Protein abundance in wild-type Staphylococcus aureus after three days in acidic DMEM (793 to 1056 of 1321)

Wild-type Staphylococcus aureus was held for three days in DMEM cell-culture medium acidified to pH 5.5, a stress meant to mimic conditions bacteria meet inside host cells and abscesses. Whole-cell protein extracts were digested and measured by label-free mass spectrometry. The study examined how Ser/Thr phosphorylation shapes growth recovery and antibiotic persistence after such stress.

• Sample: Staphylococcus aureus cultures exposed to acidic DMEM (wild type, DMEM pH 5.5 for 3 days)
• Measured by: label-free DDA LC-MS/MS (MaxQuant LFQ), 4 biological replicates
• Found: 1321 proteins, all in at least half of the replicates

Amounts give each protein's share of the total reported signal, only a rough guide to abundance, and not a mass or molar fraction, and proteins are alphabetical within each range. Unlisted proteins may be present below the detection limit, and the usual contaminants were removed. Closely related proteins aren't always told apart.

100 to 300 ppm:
Gene,Protein
aroC,Chorismate synthase
icaR,Biofilm operon icaADBC HTH-type negative transcriptional regulator IcaR
msrR,Regulatory protein MsrR
nagB,Glucosamine-6-phosphate deaminase
queA,S-adenosylmethionine:tRNA ribosyltransferase-isomerase
rpmB,Large ribosomal subunit protein bL28
SAOUHSC_00067,L-lactate permease
SAOUHSC_00294,Na+/proline symporter
SAOUHSC_00437,Uncharacterized protein
SAOUHSC_00923,ABC transmembrane type-1 domain-containing protein
SAOUHSC_00941,UPF0738 protein SAOUHSC_00941
SAOUHSC_01155,YggT family protein
SAOUHSC_01186,PPM-type phosphatase domain-containing protein
SAOUHSC_01275,Aquaporin family protein
SAOUHSC_01604,VOC domain-containing protein
SAOUHSC_01698,CRM domain-containing protein
SAOUHSC_02279,TsaD domain-containing protein
SAOUHSC_02382,DUF393 domain-containing protein
SAOUHSC_02626,Uncharacterized protein
SAOUHSC_02920,2-dehydropantoate 2-reductase
SAOUHSC_03022,UPF0312 protein SAOUHSC_03022
walK,Sensor protein kinase WalK

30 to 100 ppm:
Gene,Name
addB,ATP-dependent helicase/deoxyribonuclease subunit B
apt,Adenine phosphoribosyltransferase
argR,Arginine repressor
aroA,3-phosphoshikimate 1-carboxyvinyltransferase
aroB,3-dehydroquinate synthase
atpC,ATP synthase epsilon chain
azoR,FMN-dependent NADH:quinone oxidoreductase
bioA,Adenosylmethionine-8-amino-7-oxononanoate aminotransferase
bioB,Biotin synthase
cinA,Putative competence-damage inducible protein
coaD,Phosphopantetheine adenylyltransferase
coaW,Type II pantothenate kinase
copA,Copper-exporting P-type ATPase
dabA,Probable inorganic carbon transporter subunit DabA
dacA,Diadenylate cyclase
dapA,4-hydroxy-tetrahydrodipicolinate synthase
dapH,"2,3,4,5-tetrahydropyridine-2,6-dicarboxylate N-acetyltransferase"
divIB,Cell division protein DivIB
dnaE,DNA polymerase III subunit alpha
ebpS,Elastin-binding protein EbpS
fabZ,3-hydroxyacyl-[acyl-carrier-protein] dehydratase FabZ
glmU,Bifunctional protein GlmU
hisC,Histidinol-phosphate aminotransferase
hrcA,Heat-inducible transcription repressor HrcA
hutG,Formimidoylglutamase
hutH,Histidine ammonia-lyase
hutI,Imidazolonepropionase
isdI,Heme oxygenase (staphylobilin-producing) 2
lexA,LexA repressor
lyrA,Lysostaphin resistance protein A
lytN,Probable cell wall hydrolase LytN
mcsA,Protein-arginine kinase activator protein
menA,"1,4-dihydroxy-2-naphthoate octaprenyltransferase"
mgt,Monofunctional glycosyltransferase
mnhA1,Na(+)/H(+) antiporter subunit A1
mnhD1,Na(+)/H(+) antiporter subunit D1
mprF,Phosphatidylglycerol lysyltransferase
nanE,Putative N-acetylmannosamine-6-phosphate 2-epimerase
nfrA,NADPH-dependent oxidoreductase
nikA,Nickel-binding protein NikA
nrdR,Transcriptional repressor NrdR
nreB,Oxygen sensor histidine kinase NreB
perR,Peroxide-responsive repressor PerR
pstS,Phosphate-binding protein PstS
ptpA,Low molecular weight protein-tyrosine-phosphatase PtpA
purN,Phosphoribosylglycinamide formyltransferase
putP,Sodium/proline symporter
queE,7-carboxy-7-deazaguanine synthase
rbsK,Ribokinase
recG,ATP-dependent DNA helicase RecG
ribBA,Riboflavin biosynthesis protein RibBA
rimM,Ribosome maturation factor RimM
rlmH,Ribosomal RNA large subunit methyltransferase H
rnhC,Ribonuclease HIII
rnpA,Ribonuclease P protein component
rnz,Ribonuclease Z
rpsO,Small ribosomal subunit protein uS15
rpsT,Small ribosomal subunit protein bS20
rpsZ,Small ribosomal subunit protein uS14B
ruvA,Holliday junction branch migration complex subunit RuvA
SAOUHSC_00003,S4 RNA-binding domain-containing protein
SAOUHSC_00018,Replicative DNA helicase
SAOUHSC_00039,tRNA-dihydrouridine synthase
SAOUHSC_00049,AAA_12 domain-containing protein
SAOUHSC_00057,M20_dimer domain-containing protein
SAOUHSC_00129,UDP-N-acetylglucosamine 2-epimerase
SAOUHSC_00152,Isochorismatase domain-containing protein
SAOUHSC_00175,"Multiple sugar-binding transport ATP-binding protein, putative"
SAOUHSC_00180,Gfo/Idh/MocA family oxidoreductase
SAOUHSC_00181,AP_endonuc_2 domain-containing protein
SAOUHSC_00200,"Membrane protein, putative"
SAOUHSC_00214,"Phosphoenolpyruvate-dependent sugar phosphotransferase system, EIIA 2, putative"
SAOUHSC_00216,PTS system component
SAOUHSC_00217,Alcohol dehydrogenase
SAOUHSC_00219,Alcohol dehydrogenase
SAOUHSC_00253,Uncharacterized protein
SAOUHSC_00296,ROK family protein
SAOUHSC_00305,Glycine cleavage system protein H
SAOUHSC_00308,Lipoate--protein ligase
SAOUHSC_00319,Bac_luciferase domain-containing protein
SAOUHSC_00337,Cyclase family protein
SAOUHSC_00414,DUF2294 domain-containing protein
SAOUHSC_00417,Hydrolase_4 domain-containing protein
SAOUHSC_00435,"Glutamate synthase, large subunit, putative"
SAOUHSC_00462,Uncharacterized protein
SAOUHSC_00481,S4 RNA-binding domain-containing protein
SAOUHSC_00510,Serine acetyltransferase
SAOUHSC_00531,M20_dimer domain-containing protein
SAOUHSC_00538,"Haloacid dehalogenase-like hydrolase, putative"
SAOUHSC_00540,dNK domain-containing protein
SAOUHSC_00547,Glycos_transf_1 domain-containing protein
SAOUHSC_00555,"Hydrolase, haloacid dehalogenase-like"
SAOUHSC_00569,APC family permease
SAOUHSC_00578,Diphosphomevalonate decarboxylase
SAOUHSC_00581,FAD-containing oxidoreductase
SAOUHSC_00604,FMN-dependent NADPH-azoreductase
SAOUHSC_00605,N-acetyltransferase domain-containing protein
SAOUHSC_00606,HD domain-containing protein
SAOUHSC_00613,"Iron compound ABC transporter, substrate-binding protein, putative"
SAOUHSC_00651,DUF2179 domain-containing protein
SAOUHSC_00652,"Iron compound ABC transporter, ATP-binding protein"
SAOUHSC_00658,Phosphoenolpyruvate--glycerone phosphotransferase
SAOUHSC_00663,N-acetyltransferase domain-containing protein
SAOUHSC_00678,DUF402 domain-containing protein
SAOUHSC_00689,UPF0178 protein SAOUHSC_00689
SAOUHSC_00705,Cys-tRNA(Pro)/Cys-tRNA(Cys) deacylase
SAOUHSC_00711,HlyC/CorC family transporter
SAOUHSC_00726,AHS1 domain-containing protein
SAOUHSC_00738,MFS domain-containing protein
SAOUHSC_00755,Bacillithiol system redox-active protein YtxJ
SAOUHSC_00760,Uncharacterized membrane protein SAOUHSC_00760
SAOUHSC_00764,DegV family protein
SAOUHSC_00774,HD domain-containing protein
SAOUHSC_00800,DUF2127 domain-containing protein
SAOUHSC_00801,Protein translocase subunit SecG
SAOUHSC_00802,"Carboxylesterase, putative"
SAOUHSC_00811,N-acetyltransferase domain-containing protein
SAOUHSC_00819,Cold shock protein CspA
SAOUHSC_00833,Nitroreductase domain-containing protein
SAOUHSC_00850,NifU_N domain-containing protein
SAOUHSC_00864,DUF86 domain-containing protein
SAOUHSC_00890,Kinase
SAOUHSC_00942,"GTP pyrophosphokinase, putative"
SAOUHSC_00948,AI-2E family transporter
SAOUHSC_00972,Uncharacterized protein
SAOUHSC_00974,"Glycosyl transferase, group 1"
SAOUHSC_00989,Aminotransferase
SAOUHSC_01024,Uncharacterized protein
SAOUHSC_01026,Class I SAM-dependent rRNA methyltransferase
SAOUHSC_01034,TrkA family potassium uptake protein
SAOUHSC_01045,HTH cro/C1-type domain-containing protein
SAOUHSC_01091,SpoU_sub_bind domain-containing protein
SAOUHSC_01098,DNA polymerase beta
SAOUHSC_01107,dITP/XTP pyrophosphatase
SAOUHSC_01110,Fibrinogen-binding protein
SAOUHSC_01174,3-dmu-9_3-mt domain-containing protein
SAOUHSC_01254,HTH gntR-type domain-containing protein
SAOUHSC_01260,CDP-diacylglycerol--glycerol-3-phosphate 3-phosphatidyltransferase
SAOUHSC_01268,Thiamine_BP domain-containing protein
SAOUHSC_01274,Glycerol uptake operon antiterminator regulatory protein
SAOUHSC_01279,"Hydrolase, alpha/beta fold family domain protein"
SAOUHSC_01284,Aminotransferase class I/II-fold pyridoxal phosphate-dependent enzyme
SAOUHSC_01310,Cardiolipin synthase
SAOUHSC_01324,Uncharacterized protein
SAOUHSC_01326,AA_permease domain-containing protein
SAOUHSC_01425,N-acetyltransferase domain-containing protein
SAOUHSC_01427,Probable CtpA-like serine protease
SAOUHSC_01470,DnaB_2 domain-containing protein
SAOUHSC_01476,MazG domain-containing protein
SAOUHSC_01486,"Heptaprenyl diphosphate syntase component II, putative"
SAOUHSC_01487,"Menaquinone biosynthesis methyltransferase, putative"
SAOUHSC_01497,"L-asparaginase, putative"
SAOUHSC_01580,Phi PVL ORF 30-like protein
SAOUHSC_01610,Bacilliredoxin SAOUHSC_01610
SAOUHSC_01614,Dihydrolipoyl dehydrogenase
SAOUHSC_01618,"Geranyltranstransferase, putative"
SAOUHSC_01627,Lipoprotein
SAOUHSC_01644,Lactamase_B domain-containing protein
SAOUHSC_01657,"ABC transporter, putative"
SAOUHSC_01660,GTP cyclohydrolase 1 type 2 homolog
SAOUHSC_01675,Iron transporter
SAOUHSC_01679,Threonylcarbamoyladenosine tRNA methylthiotransferase MtaB
SAOUHSC_01692,CMP/dCMP-type deaminase domain-containing protein
SAOUHSC_01706,Fido domain-containing protein
SAOUHSC_01716,Peptidase_U32_C domain-containing protein
SAOUHSC_01717,U32 family peptidase
SAOUHSC_01720,Putative pre-16S rRNA nuclease
SAOUHSC_01724,TPR_REGION domain-containing protein
SAOUHSC_01728,Bac_luciferase domain-containing protein
SAOUHSC_01734,AAA domain-containing protein
SAOUHSC_01759,Cell shape-determining protein MreC
SAOUHSC_01800,"Two-component response regulator, putative"
SAOUHSC_01813,CBS domain-containing protein
SAOUHSC_01821,N6_Mtase domain-containing protein
SAOUHSC_01828,GAF domain protein
SAOUHSC_01832,Aminotran_5 domain-containing protein
SAOUHSC_01890,NAD_binding_9 domain-containing protein
SAOUHSC_01958,Serine hydrolase family protein
SAOUHSC_01967,"ABC transporter, ATP-binding protein, putative"
SAOUHSC_01978,UPF0754 membrane protein SAOUHSC_01978
SAOUHSC_01988,Putative tRNA (cytidine(34)-2-O)-methyltransferase
SAOUHSC_01990,"Amino acid ABC transporter, ATP-binding protein, putative"
SAOUHSC_02004,Nucleoside triphosphate/diphosphate phosphatase
SAOUHSC_02075,Conserved hypothetical phage protein
SAOUHSC_02091,HotDog ACOT-type domain-containing protein
SAOUHSC_02093,UPF0435 protein SAOUHSC_02093
SAOUHSC_02099,Sensor protein VraS
SAOUHSC_02100,DUF2154 domain-containing protein
SAOUHSC_02131,UPF0316 protein SAOUHSC_02131
SAOUHSC_02139,"Pyrazinamidase/nicotinamidase, putative"
SAOUHSC_02146,Peptidase C45 hydrolase domain-containing protein
SAOUHSC_02161,MHC class II analog protein
SAOUHSC_02232,Phi PVL orf 33-like protein
SAOUHSC_02243,Uncharacterized leukocidin-like protein 2
SAOUHSC_02302,"SigmaB regulation protein RsbU, putative"
SAOUHSC_02323,Cardiolipin synthase
SAOUHSC_02335,YwpF protein
SAOUHSC_02352,UDP-N-acetylglucosamine 2-epimerase
SAOUHSC_02357,Threonylcarbamoyl-AMP synthase
SAOUHSC_02374,Peptidase M20 domain-containing protein 2
SAOUHSC_02401,Uncharacterized protein
SAOUHSC_02465,Uncharacterized hydrolase SAOUHSC_02465
SAOUHSC_02529,Glyoxalase-like_dom domain-containing protein
SAOUHSC_02540,"Molybdopterin converting factor moa, putative"
SAOUHSC_02546,"Molybdenum transport ATP-binding protein ModC, putative"
SAOUHSC_02556,Acyl-CoA dehydrogenase
SAOUHSC_02594,HAD family hydrolase
SAOUHSC_02599,"Hex regulon repressor, putative"
SAOUHSC_02600,Activator of Hsp90 ATPase homologue 1/2-like C-terminal domain-containing protein
SAOUHSC_02619,ABC transporter domain-containing protein
SAOUHSC_02628,Uncharacterized protein
SAOUHSC_02630,Biotin_lipoyl_2 domain-containing protein
SAOUHSC_02636,"Transcriptional regulator, MarR family"
SAOUHSC_02660,Magnesium transporter CorA family protein
SAOUHSC_02668,DUF3139 domain-containing protein
SAOUHSC_02680,"Nitrate reductase, beta subunit"
SAOUHSC_02696,Aminoacyltransferase FemA
SAOUHSC_02697,"Amino acid ABC transporter, ATP-binding protein, putative"
SAOUHSC_02727,Peptidase_C39_2 domain-containing protein
SAOUHSC_02731,Na_H_Exchanger domain-containing protein
SAOUHSC_02733,"Membrane protein, putative"
SAOUHSC_02737,"Epimerase/dehydratase, putative"
SAOUHSC_02753,"Membrane protein, putative"
SAOUHSC_02810,HTH merR-type domain-containing protein
SAOUHSC_02815,MFS domain-containing protein
SAOUHSC_02852,HTH lysR-type domain-containing protein
SAOUHSC_02855,LysM domain protein
SAOUHSC_02908,Probable ketoamine kinase SAOUHSC_02908
SAOUHSC_02933,Betaine aldehyde dehydrogenase
SAOUHSC_02942,"Anaerobic ribonucleoside-triphosphate reductase, putative"
SAOUHSC_02947,"Sulfite reductase (NADPH) flavoprotein alpha-component, putative"
SAOUHSC_02961,HTH marR-type domain-containing protein
SAOUHSC_02975,"PTS system, fructose-specific IIABC component, putative"
SAOUHSC_02976,Mannose-6-phosphate isomerase
sfnaB,Staphyloferrin A synthase
tagX,Putative glycosyltransferase TagX
tarA,N-acetylglucosaminyldiphosphoundecaprenol N-acetyl-beta-D-mannosaminyltransferase
tarB,Teichoic acid glycerol-phosphate primase
tarD,Glycerol-3-phosphate cytidylyltransferase
ureG,Urease accessory protein UreG
uvrC,UvrABC system protein C
ybeY,Endoribonuclease YbeY